## Homo sapiens EEFSEC Selenocysteine-specific elongation factor (entries 1 to 200 of 602)

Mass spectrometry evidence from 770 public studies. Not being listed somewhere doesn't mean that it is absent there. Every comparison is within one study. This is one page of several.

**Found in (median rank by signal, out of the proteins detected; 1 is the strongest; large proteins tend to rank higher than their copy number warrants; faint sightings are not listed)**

• bone marrow-derived mesenchymal stromal cells; #220 of 650 (1 study)
• K029A cells; #710 of 6600 (1 study)
• D283 Med cells; #1100 of 9600 (1 study)
• vertebra bone marrow; #900 of 5400 (1 study)
• CD34+ hematopoietic stem/progenitor cells; #1100 of 7000 (1 study)
• GSC456 glioblastoma stem cells; #1100 of 7000 (1 study)
• JeKo-1 cells; #1000 of 5500 (1 study)
• pelvis bone marrow; #1100 of 5500 (1 study)
• COR-L24 cells; #1300 of 8500 (1 study)
• SCaBER cells; #1100 of 5400 (1 study)
• fibroblasts (Homo sapiens with Human betaherpesvirus 5); #1300 of 6900 (1 study)
• KYSE-270 cells; #1500 of 8300 (1 study)
• bronchoalveolar lavage fluid; #1100 of 4600 (1 study)
• LPS141 cells; #1400 of 6600 (1 study)
• naive T cells; #1300 of 5400 (1 study)
• LNCaP AI cells; #1400 of 6700 (1 study)
• iPSC-derived microglia; #1400 of 6700 (2 studies, 1200 to 1600)
• skin-derived mast cells; #1100 of 4100 (1 study)
• skull bone marrow; #1200 of 4300 (1 study)
• iPSC-derived retinal pigment epithelium; #1600 of 7600 (1 study)
• CD4+CCR6+ T cells; #1300 of 5000 (1 study)
• MAST109 cells; #1700 of 8700 (1 study)
• memory T cells; #1400 of 5500 (1 study)
• fibroblasts (Homo sapiens with Murine respirovirus); #1600 of 7300 (1 study)
• CD8+ CAR-T cells; #1600 of 6400 (1 study)
• KCNR cells; #1800 of 8700 (1 study)
• LS180 cells; #2100 of 11000 (1 study)
• SET-2 cells; #1500 of 5900 (1 study)
• Mast97 cells; #1900 of 8700 (1 study)
• iPSC-derived cardioids; #1400 of 4600 (1 study)
• ML-2 cells; #1600 of 5800 (1 study)
• Huh7 cells (Homo sapiens with MERS coronavirus); #1700 of 6900 (1 study)
• telencephalic organoids; #1600 of 5900 (1 study)
• MDA-MB-468 cells; #1700 of 6700 (3 studies, 1500 to 2300)
• Huh7 cells (Homo sapiens with SARS coronavirus); #1700 of 6500 (1 study)
• SK-N-BE(2) cells; #1700 of 6600 (2 studies, 1700 to 1800)
• T-ALL cells; #1900 of 7500 (1 study)
• NB4 cells; #1700 of 6000 (1 study)
• monocytes (Homo sapiens with Zika virus); #1200 of 2800 (1 study)
• patient-derived tumoroids; #1800 of 6600 (1 study)
• Burkitt lymphoma tumor; #1500 of 4900 (1 study)
• T2 cells; #1500 of 4700 (1 study)
• PLB-985 cells; #1700 of 5900 (1 study)
• testis; #1700 of 5700 (1 study)
• lentoid bodies; #2100 of 8700 (1 study)
• placenta barrier model; #1900 of 7000 (1 study)
• exocrine pancreas parenchyma; #1700 of 5900 (1 study)
• SU.86.86 cells; #2000 of 7900 (1 study)
• pelvis; #1700 of 5400 (1 study)
• SKM-1 cells; #1800 of 6000 (1 study)
• MFM223 and MDA-MB-231 cells; #1900 of 6900 (1 study)
• mobilized peripheral blood CD34+ cells; #2100 of 8300 (1 study)
• lymphoma cell lines; #2200 of 9100 (1 study)
• MCF7 and T47D cells; #2000 of 7400 (1 study)
• stratum corneum; #1400 of 3500 (1 study)
• NCI-H660 cells; #2300 of 9500 (1 study)
• cultured cancer cells; #2200 of 8300 (1 study)
• SK-N-BE(2) cells (Homo sapiens with Human alphaherpesvirus 3); #1800 of 5600 (1 study)
• peripheral blood mononuclear cells; #1900 of 6100 (4 studies, 680 to 2500)
• C-28/I2 cells; #1500 of 3800 (1 study)
• pancreas; #1600 of 4500 (5 studies, 1300 to 2500)
• pancreatic tumor; #2200 of 8200 (2 studies, 1700 to 2700)
• PL-21 cells; #1800 of 5700 (1 study)
• bone marrow mesenchymal stem cells; #2000 of 7100 (1 study)
• EOL-1 cells; #1800 of 5900 (1 study)
• SD-1 cells; #1800 of 5700 (1 study)
• LS1034 cells; #2100 of 7900 (1 study)
• NB1 cells; #2200 of 8300 (2 studies, 1400 to 3100)
• Calu-3 cells (Homo sapiens with Severe acute respiratory syndrome coronavirus 2); #2100 of 7400 (4 studies, 1900 to 2800)
• CD34+ bone marrow cells; #1600 of 4100 (1 study)
• HFFF-TERT fibroblasts (Homo sapiens with Human betaherpesvirus 5); #2000 of 7000 (2 studies, 1900 to 2100)
• liver sinusoidal endothelial cells; #2100 of 6800 (1 study)
• HEL92.1.7 cells; #1900 of 5800 (1 study)
• 293T cells; #2200 of 7600 (1 study)
• 1321N1 cells; #2600 of 11000 (1 study)
• sperm; #1600 of 4000 (7 studies, 1000 to 2200)
• KM12L4a cells; #1900 of 5600 (1 study)
• HFFF2 cells (Homo sapiens with Human betaherpesvirus 5); #2100 of 6800 (1 study)
• iPSC-derived cardiac cells; #2100 of 6800 (1 study)
• 293T cells (Homo sapiens with Severe acute respiratory syndrome coronavirus 2); #2200 of 7600 (1 study)
• synovial membrane; #2100 of 7000 (1 study)
• Huh7 cells (Homo sapiens with Severe acute respiratory syndrome coronavirus 2); #2200 of 7600 (1 study)
• Jurkat cells; #2100 of 6800 (11 studies, middle half 2100 to 2900)
• peripheral blood leukocytes; #1600 of 4100 (1 study)
• fibroblasts; #2100 of 7000 (4 studies, 1400 to 4500)
• AsPC-1 cells; #2100 of 6700 (1 study)
• blood platelets; #1600 of 4100 (1 study)
• U1 cells (Homo sapiens with Human immunodeficiency virus 1); #2100 of 6400 (1 study)
• TT cells; #2300 of 8100 (1 study)
• kidney tubular epithelial cells; #2500 of 9200 (1 study)
• TEX cells; #2100 of 6800 (1 study)
• monocytes; #1500 of 3400 (2 studies, 1100 to 1900)
• MDA-MB-415 cells; #1700 of 4000 (1 study)
• Mono-Mac-6 cells; #2000 of 6000 (1 study)
• epidermis; #1300 of 2400 (2 studies)
• fibroblasts (Homo sapiens with human cytomegalovirus); #2100 of 6600 (1 study)
• BT-20 cells; #2100 of 6000 (2 studies, 2000 to 2100)
• THP-1 macrophages (Homo sapiens with Vaccinia virus); #2300 of 7200 (1 study)
• leukemic stem/progenitor cells; #2400 of 7800 (1 study)
• heart left ventricle; #2200 of 6800 (2 studies)
• melanoma; #2300 of 7400 (2 studies, 1400 to 3200)
• U937 cells; #2000 of 5800 (5 studies, 2000 to 2300)
• urothelial cells; #2300 of 7500 (1 study)
• iPSC-derived astrocytes (Homo sapiens with JC polyomavirus); #2300 of 7600 (1 study)
• BE(2)-C cells; #2000 of 5400 (2 studies, 1400 to 2600)
• LX-2 cells; #2300 of 7300 (2 studies, 1500 to 3200)
• KG-1a cells; #2100 of 6000 (1 study)
• trophoblast stem cells; #2000 of 5200 (2 studies, 1800 to 2100)
• RC-K8 cells; #2400 of 7800 (1 study)
• kidney organoids; #1800 of 4200 (1 study)
• iPSC-derived dopaminergic neurons; #2500 of 8800 (1 study)
• glioma stem cells; #2300 of 7000 (3 studies, 2300 to 2400)
• cervical squamous cell carcinoma cells; #2200 of 6300 (1 study)
• pancreatic neuroendocrine neoplasm; #2300 of 7000 (1 study)
• CA1 region of hippocampus; #2000 of 5300 (1 study)
• Ishikawa cells; #2000 of 5400 (2 studies, 1600 to 2400)
• iPSC-derived myoblasts; #2100 of 5700 (1 study)
• kidney cortex; #2200 of 6200 (1 study)
• MM6 cells; #2100 of 5900 (1 study)
• H4 cells; #2000 of 5100 (1 study)
• cancer cell lines; #2300 of 6900 (2 studies, 1700 to 2900)
• esophagus; #2100 of 5800 (3 studies, 2000 to 2800)
• neuroblastoma cells; #1700 of 3800 (1 study)
• kidney tubulointerstitium; #2300 of 6800 (1 study)
• blood; #1600 of 3400 (1 study)
• hepatocytes; #1800 of 4100 (7 studies, 1600 to 2300)
• PSN1 cells; #2700 of 8900 (1 study)
• intermediate monocytes; #1800 of 4100 (1 study)
• osteoblasts; #2400 of 7100 (1 study)
• low-grade serous ovarian cancer cells; #1600 of 3400 (1 study)
• Ewing sarcoma xenograft tumors (Homo sapiens with Mus musculus); #2100 of 5600 (1 study)
• MOLM-13 cells; #2000 of 4800 (4 studies, 1400 to 3300)
• MD55A3 cells; #2500 of 7700 (1 study)
• pancreatic stroma; #2100 of 5300 (1 study)
• OCI-AML5 cells; #2200 of 5900 (1 study)
• limbal epithelial stem cells; #1800 of 4100 (1 study)
• MEG-01 cells; #2500 of 7300 (2 studies, 2000 to 2900)
• SK-MEL-28 cells; #3000 of 11000 (1 study)
• A431 cells; #2600 of 7900 (3 studies, 2400 to 2800)
• urothelial cells (Homo sapiens with BK polyomavirus); #2500 of 7500 (1 study)
• chronic lymphocytic leukemia cells; #1800 of 3800 (3 studies, 1200 to 2500)
• enteroids; #2300 of 6300 (1 study)
• colorectal cancer organoids; #2300 of 6300 (2 studies)
• blood neutrophils; #1900 of 4200 (4 studies, 1600 to 2700)
• RS4;11 cells; #2200 of 5800 (1 study)
• TIG-3 cells; #2400 of 6700 (1 study)
• LNCaP cells; #2300 of 6300 (5 studies, 1800 to 2400)
• LM3 cells; #2100 of 5300 (1 study)
• SH-SY5Y cells; #2600 of 8000 (10 studies, middle half 2200 to 3200)
• HaCaT cells; #2200 of 5800 (5 studies, 1200 to 3500)
• 22Rv1 cells; #2200 of 5600 (6 studies, 1200 to 2500)
• HL-60 cells; #2200 of 5500 (4 studies, 1100 to 2900)
• OVCAR-3 cells; #2800 of 8700 (2 studies, 2200 to 3300)
• subcutaneous adipose tissue; #1900 of 3900 (1 study)
• prostate cancer cells; #2900 of 9600 (1 study)
• tumor pericytes; #2200 of 5600 (1 study)
• A549-hACE2 cells (Homo sapiens with Severe acute respiratory syndrome coronavirus 2); #2400 of 6700 (1 study)
• induced neurons; #2600 of 7600 (3 studies, 2000 to 3300)
• MCF-7 cells; #2400 of 6500 (18 studies, middle half 1900 to 3000)
• colon organoids; #2200 of 5400 (2 studies, 1400 to 3000)
• HFFF2 cells; #2400 of 6700 (1 study)
• KG-1 cells; #2300 of 6000 (1 study)
• prefrontal cortex; #2800 of 8500 (1 study)
• hippocampus; #2200 of 5300 (1 study)
• HaCaT cells (Homo sapiens with Human alphaherpesvirus 1); #2300 of 5800 (1 study)
• hippocampal graft (Homo sapiens with Mus musculus); #2600 of 7600 (1 study)
• stem cell-derived cardiomyocyte aggregates; #1900 of 4000 (1 study)
• HAP1 cells; #2600 of 7100 (9 studies, middle half 2200 to 2800)
• Calu-3 cells; #2600 of 7400 (2 studies, 2400 to 2800)
• differentiated neurons; #1700 of 3200 (1 study)
• A549-hACE2 cells; #2500 of 6700 (1 study)
• ovarian tumor; #2600 of 7300 (3 studies, 2300 to 2600)
• KM12 cells; #2500 of 6700 (1 study)
• intestinal epithelial cell monolayers; #2300 of 5500 (1 study)
• HT-1080 cells; #2800 of 8200 (3 studies, 2600 to 3000)
• kidney; #2100 of 4500 (3 studies, 590 to 2100)
• Merkel cell carcinoma xenograft tumor (Homo sapiens with Mus musculus); #3200 of 11000 (1 study)
• MM.1S cells; #2300 of 5600 (8 studies, middle half 2100 to 2600)
• NALM-6 cells; #2800 of 8100 (1 study)
• cardiac organoids; #2200 of 5100 (2 studies, 1800 to 2600)
• OPM-2 cells; #2800 of 8100 (1 study)
• SK-BR-3 cells; #2300 of 5700 (2 studies, 2200 to 2400)
• U251 cells; #2500 of 6600 (2 studies, 1900 to 3100)
• microglia; #2600 of 7200 (1 study)
• liver; #2200 of 4800 (17 studies, middle half 1800 to 2600)
• UT-7 cells; #2400 of 5900 (1 study)
• PeTa cells; #1900 of 3700 (1 study)
• dermal microvascular endothelial cells; #2500 of 6500 (1 study)
• A549 cells (Homo sapiens with Influenza A virus); #2900 of 8600 (3 studies, 2600 to 4300)
• myocardium; #2400 of 6000 (1 study)
• neutrophils; #2000 of 3900 (2 studies, 1600 to 2300)
• bladder cancer cell lines; #2200 of 4900 (1 study)
• ME-1 cells; #2400 of 5800 (1 study)
• cortical organoids; #2200 of 4900 (4 studies, 1600 to 3000)
• vertebra; #2400 of 5700 (1 study)
• prostate tumor orthograft (Homo sapiens with Mus musculus); #1700 of 3000 (1 study)
• SIG-M5 cells; #2400 of 5800 (1 study)
• GAMG cells; #2700 of 7000 (2 studies, 2500 to 2800)
• KMS-34 cells; #2200 of 4700 (1 study)
• peripheral blood leukemia cells; #2400 of 5600 (3 studies, 1800 to 3000)